**Equus caballus COX6A1 cytochrome c oxidase subunit VIa polypeptide 1 [ENSECAP00000010311]**

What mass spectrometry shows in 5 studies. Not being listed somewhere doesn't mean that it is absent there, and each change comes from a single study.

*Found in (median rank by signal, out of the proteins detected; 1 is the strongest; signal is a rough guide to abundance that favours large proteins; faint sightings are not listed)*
* sperm [#140 of 200 (1 study)]
* left atrium [#1500 of 3500 (2 studies, 1200 to 1700)]
* right atrium [#1700 of 4800 (1 study)]
* right ventricle [#2000 of 4600 (1 study)]
* left ventricle [#2100 of 4500 (1 study)]
* myofibroblasts [#2100 of 3200 (1 study)]
* common digital extensor tendon [#2500 of 3800 (1 study)]